# Cytochrome b-c1 complex subunit 9, mitochondrial (QCR9), Arabidopsis thaliana [Q9LXJ2]

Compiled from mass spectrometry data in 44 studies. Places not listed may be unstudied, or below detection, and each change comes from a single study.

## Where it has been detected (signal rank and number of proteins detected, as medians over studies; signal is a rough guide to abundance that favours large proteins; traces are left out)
• cell suspension culture — #610 of 4800 (1 study)
• cultured cells — #730 of 3500 (3 studies, 140 to 940)
• root — #1000 of 5700 (6 studies, 580 to 1200)
• embryo — #650 of 1900 (1 study)
• seed — #1400 of 7800 (1 study)
• rosette — #1400 of 4600 (2 studies, 1100 to 1600)
• whole plant — #1400 of 4600 (5 studies, 800 to 1800)
• seedling — #1500 of 4300 (11 studies, middle half 1100 to 2300)
• shoot — #1700 of 5200 (4 studies, 1400 to 1900)
• leaf — #1400 of 2600 (5 studies, 850 to 2100)
• dry seed — #1500 of 2800 (1 study)
• leaf epidermis (Arabidopsis thaliana with Fusarium graminearum) — #1900 of 3600 (1 study)
• leaf epidermis — #2200 of 3700 (1 study)

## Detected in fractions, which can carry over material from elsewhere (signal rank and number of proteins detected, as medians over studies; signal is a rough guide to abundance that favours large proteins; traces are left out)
• leaf, thylakoid membranes — #210 of 2000 (1 study)
• root, plasma membrane — #580 of 4800 (1 study)
• hypocotyl, membranes — #250 of 910 (1 study)
• seed, monosomes — #680 of 5900 (1 study)
• leaf, membranes — #590 of 2600 (1 study)
• seed, polysomes — #990 of 5300 (1 study)
• shoot, thylakoids — #770 of 2600 (1 study)
• inflorescence, nuclei-enriched extract — #940 of 3200 (1 study)

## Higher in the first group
• whole Arabidopsis thaliana plants | var1-1 mutant vs wild type, under cold stress at 12 °C | 2x (n=3)